Title: NMT1 (Glycylpeptide N-tetradecanoyltransferase), Saccharomyces cerevisiae [P14743]

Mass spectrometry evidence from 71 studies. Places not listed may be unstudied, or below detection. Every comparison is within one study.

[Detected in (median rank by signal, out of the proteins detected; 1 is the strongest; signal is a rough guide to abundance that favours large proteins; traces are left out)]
• cultured cells [no. 1200 of 3300 (68 studies, middle half 950 to 1400)]
• colonies [no. 1500 of 2500 (1 study)]

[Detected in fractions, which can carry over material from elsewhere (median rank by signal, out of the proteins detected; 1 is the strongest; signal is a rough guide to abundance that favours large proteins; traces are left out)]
• cultured cells, 78,000 g pellet [no. 670 of 2800 (1 study)]
• cultured cells, soluble fraction [no. 700 of 2700 (2 studies, 680 to 730)]

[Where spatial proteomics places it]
• cytosol [yeast cells]

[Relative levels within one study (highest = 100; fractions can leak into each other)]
• fractions of cultured cells: 78,000 g pellet 100, cytosol 75, 24,000 g pellet 63, 12,000 g pellet 43, down to 3,000 g pellet 37

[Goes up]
• 37 °C for 60 min vs 25 °C, Hsf1-depleted Msn2/4-deleted cells — Saccharomyces cerevisiae cells — 2.4× (n=3)
• Hsf1 depletion with Msn2/Msn4 deletion vs wild type, at 37 °C for 60 min — Saccharomyces cerevisiae cells — 1.8× (n=2)
• 8 mM DTT (2 h) vs untreated — whole-cell homogenate of Saccharomyces cerevisiae (strain SSY122) cells grown in SCD medium — 1.6× (n=3)

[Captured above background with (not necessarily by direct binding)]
• Hsp78-GFP pull-down vs control pull-down, both in rho0 cells — anti-GFP pull-downs from Saccharomyces cerevisiae rho0 cells lacking mitochondrial DNA grown in galactose medium — quantified only in rho0 Hsp78-GFP (n=4)